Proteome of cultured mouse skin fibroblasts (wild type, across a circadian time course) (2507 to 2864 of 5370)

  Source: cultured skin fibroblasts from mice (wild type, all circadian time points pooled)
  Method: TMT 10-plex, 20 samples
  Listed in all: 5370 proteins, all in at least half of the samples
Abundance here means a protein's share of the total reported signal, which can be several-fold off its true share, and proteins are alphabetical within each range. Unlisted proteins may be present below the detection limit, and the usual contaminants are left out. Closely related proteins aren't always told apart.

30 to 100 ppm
symbol	protein_id	name
Abcf3	Q8K268	ATP-binding cassette sub-family F member 3
Abhd4	Q8VD66	(Lyso)-N-acylphosphatidylethanolamine lipase
Acad8	Q9D7B6	Isobutyryl-CoA dehydrogenase, mitochondrial
Acbd6	Q9D061	Acyl-CoA-binding domain-containing protein 6
Acsl4	Q9QUJ7	Long-chain-fatty-acid--CoA ligase 4
Adnp	Q9Z103	Activity-dependent neuroprotector homeobox protein
Aga	Q64191	N(4)-(beta-N-acetylglucosaminyl)-L-asparaginase
Agpat3	Q9D517	1-acyl-sn-glycerol-3-phosphate acyltransferase gamma
Aida	Q8C4Q6	Axin interactor, dorsalization-associated protein
Akr1e2	Q9DCT1	1,5-anhydro-D-fructose reductase
Akt1s1	Q9D1F4	Proline-rich AKT1 substrate 1
Akt2	Q60823	RAC-beta serine/threonine-protein kinase
Aldh3b1	Q80VQ0	Aldehyde dehydrogenase family 3 member B1
Alkbh3	Q8K1E6	Alpha-ketoglutarate-dependent dioxygenase alkB homolog 3
Ank3	G5E8K5	Ankyrin-3
Ankrd44	B2RXR6	Serine/threonine-protein phosphatase 6 regulatory ankyrin repeat subunit B
Ap2s1	P62743	AP-2 complex subunit sigma
Apool	Q78IK4	MICOS complex subunit Mic27
App	P12023	Amyloid-beta precursor protein
Araf	P04627	Serine/threonine-protein kinase A-Raf
Arfgef2	A2A5R2	Brefeldin A-inhibited guanine nucleotide-exchange protein 2
Arhgap35	Q91YM2	Rho GTPase-activating protein 35
Arid1a	A2BH40	AT-rich interactive domain-containing protein 1A
Arpc1a	Q9R0Q6	Actin-related protein 2/3 complex subunit 1A
Arrb1	Q8BWG8	Beta-arrestin-1
Aspscr1	Q8VBT9	Tether containing UBX domain for GLUT4
Atf1	P81269	Cyclic AMP-dependent transcription factor ATF-1
Atg7	Q9D906	Ubiquitin-like modifier-activating enzyme ATG7
Atp5mf	P56135	ATP synthase F(0) complex subunit f, mitochondrial
Atp6v0a1	Q9Z1G4	V-type proton ATPase 116 kDa subunit a 1
Atp6v1d	P57746	V-type proton ATPase subunit D
Atp6v1f	Q9D1K2	V-type proton ATPase subunit F
Bag4	Q8CI61	BAG family molecular chaperone regulator 4
Bicd2	Q921C5	Protein bicaudal D homolog 2
Casp6	O08738	Caspase-6
Cbfb	Q08024	Core-binding factor subunit beta
Cc2d1b	Q8BRN9	Coiled-coil and C2 domain-containing protein 1B
Ccdc25	Q78PG9	Coiled-coil domain-containing protein 25
Ccz1	Q8C1Y8	Vacuolar fusion protein CCZ1 homolog
Cdc123	Q8CII2	Translation initiation factor eIF2 assembly protein
Cdc40	Q9DC48	Pre-mRNA-processing factor 17
Cdc42bpa	Q3UU96	Serine/threonine-protein kinase MRCK alpha
Cdk16	Q04735	Cyclin-dependent kinase 16
Cep170b	Q80U49	Centrosomal protein of 170 kDa protein B
Cfap20	Q8BTU1	Cilia- and flagella-associated protein 20
Chchd2	Q9D1L0	Coiled-coil-helix-coiled-coil-helix domain-containing protein 2
Chp1	P61022	Calcineurin B homologous protein 1
Cisd1	Q91WS0	CDGSH iron-sulfur domain-containing protein 1
Cisd3	B1AR13	CDGSH iron-sulfur domain-containing protein 3, mitochondrial
Cluh	Q5SW19	Clustered mitochondria protein homolog
Cmas	Q99KK2	N-acylneuraminate cytidylyltransferase
Cnrip1	Q5M8N0	CB1 cannabinoid receptor-interacting protein 1
Coa3	Q9D2R6	Cytochrome c oxidase assembly factor 3 homolog, mitochondrial
Coasy	Q9DBL7	Bifunctional coenzyme A synthase
Cog2	Q921L5	Conserved oligomeric Golgi complex subunit 2
Cog4	Q8R1U1	Conserved oligomeric Golgi complex subunit 4
Colec12	Q8K4Q8	Collectin-12
Commd4	Q9CQ02	COMM domain-containing protein 4
Commd8	Q9CZG3	COMM domain-containing protein 8
Commd9	Q8K2Q0	COMM domain-containing protein 9
Copz1	P61924	Coatomer subunit zeta-1
Cotl1	Q9CQI6	Coactosin-like protein
Cox7b	P56393	Cytochrome c oxidase subunit 7B, mitochondrial
Cpsf2	O35218	Cleavage and polyadenylation specificity factor subunit 2
Creld1	Q91XD7	Protein disulfide isomerase Creld1
Crot	Q9DC50	Peroxisomal carnitine O-octanoyltransferase
Ctbs	Q8R242	Di-N-acetylchitobiase
Cul7	Q8VE73	Cullin-7
Cybc1	Q3TYS2	Cytochrome b-245 chaperone 1
Dab2ip	Q3UHC7	Disabled homolog 2-interacting protein
Dctn6	Q9WUB4	Dynactin subunit 6
Ddx21	Q9JIK5	Nucleolar RNA helicase 2
Ddx50	Q99MJ9	ATP-dependent RNA helicase DDX50
Dera	Q91YP3	Deoxyribose-phosphate aldolase
Dhcr7	O88455	7-dehydrocholesterol reductase
Dhrs7b	Q99J47	Dehydrogenase/reductase SDR family member 7B
Dlgap4	B1AZP2	Disks large-associated protein 4
Dnaja3	Q99M87	DnaJ homolog subfamily A member 3, mitochondrial
Dnajc5	P60904	DnaJ homolog subfamily C member 5
Drap1	Q9D6N5	Dr1-associated corepressor
Dtd2	Q8BHA3	D-aminoacyl-tRNA deacylase 2
Edc3	Q8K2D3	Enhancer of mRNA-decapping protein 3
Efnb1	P52795	Ephrin-B1
Ehbp1l1	Q99MS7	EH domain-binding protein 1-like protein 1
Ehd4	Q9EQP2	EH domain-containing protein 4
Eif1/Eif1b	P48024	Eukaryotic translation initiation factor 1
Eif2b3	B1AUN3	Protein Eif2b3
Eif2b5	Q8CHW4	Translation initiation factor eIF2B subunit epsilon
Eipr1	Q8K0G5	EARP and GARP complex-interacting protein 1
Elp3	Q9CZX0	Elongator complex protein 3
Emc2	Q9CRD2	ER membrane protein complex subunit 2
Eps8	Q08509	Epidermal growth factor receptor kinase substrate 8
Exoc2	Q9D4H1	Exocyst complex component 2
Exoc8	Q6PGF7	Exocyst complex component 8
Exosc7	Q9D0M0	Exosome complex exonuclease RRP42
Fads1	Q920L1	Acyl-CoA (8-3)-desaturase
Fam114a2	Q8VE88	Protein FAM114A2
Fam91a1	Q3UVG3	Protein FAM91A1
Fblim1	Q71FD7	Filamin-binding LIM protein 1
Fbxo4	Q8CHQ0	F-box only protein 4
Fbxo6	Q9QZN4	F-box only protein 6
Fhip2a	Q8CDM8	FHF complex subunit HOOK interacting protein 2A
Fhod1	Q6P9Q4	FH1/FH2 domain-containing protein 1
Fis1	Q9CQ92	Mitochondrial fission 1 protein
Fkbp15	Q6P9Q6	FK506-binding protein 15
Fnbp1	Q80TY0	Formin-binding protein 1
Foxo3	Q9WVH4	Forkhead box protein O3
Fuca1	Q99LJ1	Tissue alpha-L-fucosidase
Fut11	Q8BHC9	GDP-fucose protein O-fucosyltransferase 4
Fxn	O35943	Frataxin, mitochondrial
Galns	Q571E4	N-acetylgalactosamine-6-sulfatase
Gas1	Q01721	Growth arrest-specific protein 1
Gas6	Q61592	Growth arrest-specific protein 6
Gbp9	Q8BTS3	Guanylate-binding protein 9
Gclm	O09172	Glutamate--cysteine ligase regulatory subunit
Gfm1	Q8K0D5	Elongation factor G, mitochondrial
Glyr1	Q922P9	Cytokine-like nuclear factor N-PAC
Gna13	P27601	Guanine nucleotide-binding protein subunit alpha-13
Gnai3	Q9DC51	Guanine nucleotide-binding protein G(i) subunit alpha-3
Gnpda2	Q9CRC9	Glucosamine-6-phosphate deaminase 2
Gnpnat1	Q9JK38	Glucosamine 6-phosphate N-acetyltransferase
Golga4	Q91VW5	Golgin subfamily A member 4
Gopc	Q8BH60	Golgi-associated PDZ and coiled-coil motif-containing protein
Gpc6	Q9R087	Glypican-6
Gpx4	O70325	Phospholipid hydroperoxide glutathione peroxidase GPX4
Gtf2e1	Q9D0D5	General transcription factor IIE subunit 1
Gtf2f2	Q8R0A0	General transcription factor IIF subunit 2
Gulp1	Q8K2A1	PTB domain-containing engulfment adapter protein 1
Heatr5a	Q5PRF0	HEAT repeat-containing protein 5A
Herc4	Q6PAV2	Probable E3 ubiquitin-protein ligase HERC4
Hk2	O08528	Hexokinase-2
Hmgn5	Q9JL35	High mobility group nucleosome-binding domain-containing protein 5
Hmox1	P14901	Heme oxygenase 1
Hmox2	O70252	Heme oxygenase 2
Hp1bp3	Q3TEA8	Heterochromatin protein 1-binding protein 3
Hspa4l	P48722	Heat shock 70 kDa protein 4L
Hypk	Q9CR41	Huntingtin-interacting protein K
Irf3	P70671	Interferon regulatory factor 3
Iws1	Q8C1D8	Protein IWS1 homolog
Jagn1	Q5XKN4	Protein jagunal homolog 1
Jpt1	P97825	Jupiter microtubule associated homolog 1
Kctd5	Q8VC57	BTB/POZ domain-containing protein KCTD5
Ksr1	Q61097	Kinase suppressor of Ras 1
Lamtor2	Q9JHS3	Ragulator complex protein LAMTOR2
Letm1	Q9Z2I0	Mitochondrial proton/calcium exchanger protein
Lifr	P42703	Leukemia inhibitory factor receptor
Lig3	P97386	DNA ligase 3
Lpar1	P61793	Lysophosphatidic acid receptor 1
Lrch3	Q8BVU0	DISP complex protein LRCH3
Lrrfip2	Q91WK0	Leucine-rich repeat flightless-interacting protein 2
Lrriq1	Q0P5X1	Leucine-rich repeat- and IQ domain-containing protein 1
Lsm3	P62311	U6 snRNA-associated Sm-like protein LSm3
Lsm4	Q9QXA5	U6 snRNA-associated Sm-like protein LSm4
Ltn1	Q6A009	E3 ubiquitin-protein ligase listerin
Luc7l	Q9CYI4	Putative RNA-binding protein Luc7-like 1
Luzp1	Q8R4U7	Leucine zipper protein 1
Lypla2	Q9WTL7	Acyl-protein thioesterase 2
Mad1l1	Q9WTX8	Mitotic spindle assembly checkpoint protein MAD1
Map1lc3b	Q9CQV6	Microtubule-associated protein 1 light chain 3 beta
Map3k20	Q9ESL4	Mitogen-activated protein kinase kinase kinase 20
Map4k4	P97820	Mitogen-activated protein kinase kinase kinase kinase 4
Map7d1	A2AJI0	MAP7 domain-containing protein 1
Mbd3	Q9Z2D8	Methyl-CpG-binding domain protein 3
Mecr	Q9DCS3	Enoyl-[acyl-carrier-protein] reductase, mitochondrial
Memo1	Q91VH6	Protein MEMO1
Mettl26	Q9DCS2	Methyltransferase-like 26
Mgat1	P27808	Alpha-1,3-mannosyl-glycoprotein 2-beta-N-acetylglucosaminyltransferase
Mgmt	P26187	Methylated-DNA--protein-cysteine methyltransferase
Minpp1	Q9Z2L6	Multiple inositol polyphosphate phosphatase 1
Mpi	Q924M7	Mannose-6-phosphate isomerase
Mrpl11	Q9CQF0	Large ribosomal subunit protein uL11m
Mrps27	Q8BK72	Small ribosomal subunit protein mS27
Mtmr6	Q8VE11	Phosphatidylinositol-3,5-bisphosphate 3-phosphatase MTMR6
Mxra7	Q9CZH7	Matrix-remodeling-associated protein 7
Mycbp2	Q7TPH6	E3 ubiquitin-protein ligase MYCBP2
Myd88	P22366	Myeloid differentiation primary response protein MyD88
Myl12b	Q3THE2	Myosin regulatory light chain 12B
Mylk	Q6PDN3	Myosin light chain kinase, smooth muscle
Myo6	Q64331	Unconventional myosin-VI
Naa10	Q9QY36	N-alpha-acetyltransferase 10
Naa50	Q6PGB6	N-alpha-acetyltransferase 50
Nab2	Q61127	NGFI-A-binding protein 2
Ncbp1	Q3UYV9	Nuclear cap-binding protein subunit 1
Ncor2	Q9WU42	Nuclear receptor corepressor 2
Ndrg2	Q9QYG0	Protein NDRG2
Ndrg3	Q9QYF9	Protein NDRG3
Ndufa12	Q7TMF3	NADH dehydrogenase [ubiquinone] 1 alpha subcomplex subunit 12
Ndufa5	Q9CPP6	NADH dehydrogenase [ubiquinone] 1 alpha subcomplex subunit 5
Ndufa6	Q9CQZ5	NADH dehydrogenase [ubiquinone] 1 alpha subcomplex subunit 6
Ndufaf1	Q9CWX2	Complex I intermediate-associated protein 30, mitochondrial
Ndufaf2	Q59J78	NADH dehydrogenase [ubiquinone] 1 alpha subcomplex assembly factor 2
Ndufb3	Q9CQZ6	NADH dehydrogenase [ubiquinone] 1 beta subcomplex subunit 3
Ndufb4	Q9CQC7	NADH dehydrogenase [ubiquinone] 1 beta subcomplex subunit 4
Ndufs5	Q99LY9	NADH dehydrogenase [ubiquinone] iron-sulfur protein 5
Nectin2	P32507	Nectin-2
Nexn	Q7TPW1	Nexilin
Nfatc4	Q8K120	Nuclear factor of activated T-cells, cytoplasmic 4
Nfic	P70255	Nuclear factor 1 C-type
Ngly1	Q9JI78	Peptide-N(4)-(N-acetyl-beta-glucosaminyl)asparagine amidase
Nhlrc2	Q8BZW8	NHL repeat-containing protein 2
Nifk	Q91VE6	MKI67 FHA domain-interacting nucleolar phosphoprotein
Nol8	Q3UHX0	Nucleolar protein 8
Notch2	O35516	Neurogenic locus notch homolog protein 2
Npc1	O35604	NPC intracellular cholesterol transporter 1
Nt5c2	Q3V1L4	Cytosolic purine 5'-nucleotidase
Nt5c3b	Q3UFY7	7-methylguanosine phosphate-specific 5'-nucleotidase
Nudt16	Q6P3D0	U8 snoRNA-decapping enzyme
Nudt4	Q8R2U6	Diphosphoinositol polyphosphate phosphohydrolase 2
Nup188	Q6ZQH8	Nucleoporin NUP188
Nup35	Q8R4R6	Nucleoporin NUP35
Nxf1	Q99JX7	Nuclear RNA export factor 1
Oas1a	P11928	2'-5'-oligoadenylate synthase 1A
Oxr1	Q4KMM3	Oxidation resistance protein 1
P10404	P10404	MLV-related proviral Env polyprotein
Paip1	Q8VE62	Polyadenylate-binding protein-interacting protein 1
Pbrm1	Q8BSQ9	Protein polybromo-1
Pcdhgc3	Q91XX1	Protein Pcdhgc3
Pdk3	Q922H2	[Pyruvate dehydrogenase (acetyl-transferring)] kinase isozyme 3, mitochondrial
Pef1	Q8BFY6	Peflin
Pelo	Q80X73	Protein pelota homolog
Pggt1b	Q8BUY9	Geranylgeranyl transferase type-1 subunit beta
Pgpep1	Q9ESW8	Pyroglutamyl-peptidase 1
Pi4k2a	Q2TBE6	Phosphatidylinositol 4-kinase type 2-alpha
Plp2	Q9R1Q7	Proteolipid protein 2
Plscr3	Q9JIZ9	Phospholipid scramblase 3
Pmpcb	Q9CXT8	Mitochondrial-processing peptidase subunit beta
Polr2f	P61219	DNA-directed RNA polymerases I, II, and III subunit RPABC2
Polr2h	Q923G2	DNA-directed RNA polymerases I, II, and III subunit RPABC3
Ppfia1	B2RXW8	Ppfia1 protein
Ppih	Q9D868	Peptidyl-prolyl cis-trans isomerase H
Ppil2	Q9D787	RING-type E3 ubiquitin-protein ligase PPIL2
Ppp1r10	Q80W00	Serine/threonine-protein phosphatase 1 regulatory subunit 10
Ppp1r12c	Q3UMT1	Protein phosphatase 1 regulatory subunit 12C
Ppp6r1	Q7TSI3	Serine/threonine-protein phosphatase 6 regulatory subunit 1
Praf2	Q9JIG8	PRA1 family protein 2
Prcc	Q9EQC8	Papillary renal cell carcinoma (Translocation-associated)
Prkag1	O54950	5'-AMP-activated protein kinase subunit gamma-1
Prkra	Q9WTX2	Interferon-inducible double-stranded RNA-dependent protein kinase activator A
Prnp	P04925	Major prion protein
Prss23	Q9D6X6	Serine protease 23
Psmb10	O35955	Proteasome subunit beta type-10
Psmg2	Q9EST4	Proteasome assembly chaperone 2
Pter	Q60866	N-acetyltaurine hydrolase
Ptgfrn	Q9WV91	Prostaglandin F2 receptor negative regulator
Ptpn1	P35821	Tyrosine-protein phosphatase non-receptor type 1
Ptpn2	Q06180	Tyrosine-protein phosphatase non-receptor type 2
Ptpn9	O35239	Tyrosine-protein phosphatase non-receptor type 9
Ptprg	Q05909	Receptor-type tyrosine-protein phosphatase gamma
Pwp2	Q8BU03	Periodic tryptophan protein 2 homolog
Pwwp3b	Q4VA55	PWWP domain-containing DNA repair factor 3B
Pxk	Q8BX57	PX domain-containing protein kinase-like protein
Q8C5K5	Q8C5K5	Uncharacterized protein CXorf38 homolog
Rab12	P35283	Ras-related protein Rab-12
Rab35	Q6PHN9	Ras-related protein Rab-35
Rab5b	P61021	Ras-related protein Rab-5B
Rab9a	Q9R0M6	Ras-related protein Rab-9A
Ralb	Q9JIW9	Ras-related protein Ral-B
Rbbp4	Q60972	Histone-binding protein RBBP4
Rbck1	Q9WUB0	RanBP-type and C3HC4-type zinc finger-containing protein 1
Rbm22	Q8BHS3	Pre-mRNA-splicing factor RBM22
Rbm42	Q91V81	RNA-binding protein 42
Rbmxl1	Q91VM5	RNA binding motif protein, X-linked-like-1
Rela	Q04207	Transcription factor p65
Reps1	O54916	RalBP1-associated Eps domain-containing protein 1
Rer1	Q9CQU3	Protein RER1
Ric8a	Q3TIR3	Chaperone Ric-8A
Rnf121	Q8R1Z9	E3 ubiquitin ligase Rnf121
Rnf14	Q9JI90	E3 ubiquitin-protein ligase RNF14
Ror2	Q9Z138	Tyrosine-protein kinase transmembrane receptor ROR2
Rp2	Q9EPK2	Protein XRP2
Rpa3	Q9CQ71	Replication protein A 14 kDa subunit
Rpl18	P35980	Large ribosomal subunit protein eL18
Rps15	P62843	Small ribosomal subunit protein uS19
Rps6kb1	Q8BSK8	Ribosomal protein S6 kinase beta-1
Rraga/Rragb	Q80X95	Ras-related GTP-binding protein A
Rtf1	A2AQ19	RNA polymerase-associated protein RTF1 homolog
Rtf2	Q99K95	Replication termination factor 2
Sacs	Q9JLC8	Sacsin
Safb2	Q80YR5	Scaffold attachment factor B2
Scamp4	Q9JKV5	Secretory carrier-associated membrane protein 4
Scrn3	Q3TMH2	Secernin-3
Selenom	Q8VHC3	Selenoprotein M
Sfswap	Q3USH5	Splicing factor, suppressor of white-apricot homolog
Sidt2	Q8CIF6	SID1 transmembrane family member 2
Sin3a	Q60520	Paired amphipathic helix protein Sin3a
Sirt2	Q8VDQ8	NAD-dependent protein deacetylase sirtuin-2
Slain2	Q8CI08	SLAIN motif-containing protein 2
Slc27a4	Q91VE0	Long-chain fatty acid transport protein 4
Slc29a1	Q9JIM1	Equilibrative nucleoside transporter 1
Smarcc1	P97496	SWI/SNF complex subunit SMARCC1
Snap47	Q8R570	Synaptosomal-associated protein 47
Srp19	Q9D7A6	Signal recognition particle 19 kDa protein
Srrm1	Q52KI8	Serine/arginine repetitive matrix protein 1
Srsf4	Q8VE97	Serine/arginine-rich splicing factor 4
Ssbp1	Q9CYR0	Single-stranded DNA-binding protein, mitochondrial
Ssu72	Q9CY97	RNA polymerase II subunit A C-terminal domain phosphatase SSU72
Strn	O55106	Striatin
Stxbp6	Q8R3T5	Syntaxin-binding protein 6
Sympk	Q80X82	Symplekin
Syne1	Q6ZWR6	Nesprin-1
Syne3	Q4FZC9	Nesprin-3
Taok3	Q8BYC6	Serine/threonine-protein kinase TAO3
Tbc1d10b	Q8BHL3	TBC1 domain family member 10B
Tbc1d5	Q80XQ2	TBC1 domain family member 5
Tbcb	Q9D1E6	Tubulin-folding cofactor B
Tbcc	Q8VCN9	Tubulin-specific chaperone C
Tbce	Q8CIV8	Tubulin-specific chaperone E
Tbl1x	Q9QXE7	F-box-like/WD repeat-containing protein TBL1X
Tbl3	Q8C4J7	Transducin beta-like protein 3
Tcirg1	Q9JHF5	V-type proton ATPase subunit a
Thoc5	Q8BKT7	THO complex subunit 5 homolog
Thumpd3	P97770	tRNA (guanine(6)-N(2))-methyltransferase THUMP3
Timm9	Q9WV98	Mitochondrial import inner membrane translocase subunit Tim9
Tinagl1	Q99JR5	Tubulointerstitial nephritis antigen-like
Tmed1	Q3V009	Transmembrane emp24 domain-containing protein 1
Tmem106b	Q80X71	Transmembrane protein 106B
Tmem30a	Q8VEK0	Cell cycle control protein 50A
Tmf1	B9EKI3	TATA element modulatory factor
Tnc	Q80YX1	Tenascin
Tnfaip8	Q921Z5	Tumor necrosis factor alpha-induced protein 8
Tnfrsf10b	Q9QZM4	Tumor necrosis factor receptor superfamily member 10B
Tnpo2	Q99LG2	Transportin-2
Tom1l2	Q5SRX1	TOM1-like protein 2
Tomm20	Q9DCC8	Mitochondrial import receptor subunit TOM20 homolog
Tomm22	Q9CPQ3	Mitochondrial import receptor subunit TOM22 homolog
Tprg1l	Q9DBS2	Tumor protein p63-regulated gene 1-like protein
Trappc3	O55013	Trafficking protein particle complex subunit 3
Trappc4	Q9ES56	Trafficking protein particle complex subunit 4
Trim24	Q64127	Transcription intermediary factor 1-alpha
Trip12	G5E870	E3 ubiquitin-protein ligase TRIP12
Trmt112	Q9DCG9	Multifunctional methyltransferase subunit TRM112-like protein
Tsc22d1	P62500	TSC22 domain family protein 1
Tsg101	Q61187	Tumor susceptibility gene 101 protein
Tubb3	Q9ERD7	Tubulin beta-3 chain
Txndc9	Q9CQ79	Thioredoxin domain-containing protein 9
Txnip	Q8BG60	Thioredoxin-interacting protein
Ube2e3	P52483	Ubiquitin-conjugating enzyme E2 E3
Ube3a	O08759	Ubiquitin-protein ligase E3A
Ube3c	Q80U95	Ubiquitin-protein ligase E3C
Ubr5	Q80TP3	E3 ubiquitin-protein ligase UBR5
Ubxn7	Q6P5G6	UBX domain-containing protein 7
Ufm1	P61961	Ubiquitin-fold modifier 1
Ufsp2	Q99K23	Ufm1-specific protease 2
Urod	P70697	Uroporphyrinogen decarboxylase
Usp39	Q3TIX9	Ubiquitin carboxyl-terminal hydrolase 39
Vcpip1	Q8CDG3	Deubiquitinating protein VCPIP1
Vps13c	Q8BX70	Intermembrane lipid transfer protein VPS13C
Vps35l	Q8BWQ6	VPS35 endosomal protein-sorting factor-like
Vps51	Q3UVL4	Vacuolar protein sorting-associated protein 51 homolog
Vps53	Q8CCB4	Vacuolar protein sorting-associated protein 53 homolog
Wdr11	Q8K1X1	WD repeat-containing protein 11
Wdr45	Q91VM3	WD repeat domain phosphoinositide-interacting protein 4
Wdr77	Q99J09	Methylosome protein WDR77
Wdr82	Q8BFQ4	WD repeat-containing protein 82
Wdr91	Q7TMQ7	WD repeat-containing protein 91
Ythdc1	E9Q5K9	YTH domain-containing protein 1
Zmym3	Q9JLM4	Zinc finger MYM-type protein 3
Znf326	O88291	DBIRD complex subunit ZNF326